sup35 Eukaryotic peptide chain release factor GTP-binding subunit, Schizosaccharomyces pombe

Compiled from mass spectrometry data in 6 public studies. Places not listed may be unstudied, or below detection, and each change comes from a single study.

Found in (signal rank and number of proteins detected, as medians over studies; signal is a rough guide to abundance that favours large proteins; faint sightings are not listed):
cultured cells | no. 390 of 1800 (4 studies, 180 to 440)

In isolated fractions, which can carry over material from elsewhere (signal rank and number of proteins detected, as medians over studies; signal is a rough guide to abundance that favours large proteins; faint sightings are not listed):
cultured cells, culture medium | no. 240 of 2800 (1 study)

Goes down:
phosphate-free medium for 8 h vs before starvation — Schizosaccharomyces pombe whole-cell lysates — 1.7-fold
phosphate-free medium for 12 h vs before starvation — Schizosaccharomyces pombe whole-cell lysates — 1.9-fold
phosphate-free medium for 24 h vs before starvation — Schizosaccharomyces pombe whole-cell lysates — 2.5-fold
phosphate starvation for 12 h vs phosphate-replete medium — culture medium of Schizosaccharomyces pombe cells grown in defined synthetic medium for 12 h — 1.7-fold (n=3)